## Procollagen C-endopeptidase enhancer 1 (H671_4g12064) in Cricetulus griseus

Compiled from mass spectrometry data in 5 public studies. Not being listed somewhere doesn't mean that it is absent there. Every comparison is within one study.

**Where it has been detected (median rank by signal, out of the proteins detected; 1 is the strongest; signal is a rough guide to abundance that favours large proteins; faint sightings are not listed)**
- CHO-K1GS cells: rank 1500 of 4700 (1 study)
- CHO-K1 cells: rank 2300 of 4200 (2 studies, 2000 to 2700)

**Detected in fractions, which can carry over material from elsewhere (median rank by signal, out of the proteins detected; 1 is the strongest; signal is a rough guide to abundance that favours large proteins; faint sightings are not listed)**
- CHO cells, culture medium: rank 70 of 1400 (1 study)
- CHO cells, subcellular fractions pooled: rank 1300 of 4600 (1 study)